SND1 Staphylococcal nuclease domain-containing protein in Felis catus [A0A2I2UA05]

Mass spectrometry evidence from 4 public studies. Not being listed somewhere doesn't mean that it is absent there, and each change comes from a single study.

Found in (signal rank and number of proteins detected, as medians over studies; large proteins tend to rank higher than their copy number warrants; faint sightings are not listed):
• renal cortex	#160 of 2600 (1 study)
• renal medulla	#220 of 2400 (1 study)
• oocytes	#790 of 3200 (1 study)
• blood serum	#640 of 1600 (1 study)
• connective tissue	#1100 of 1800 (1 study)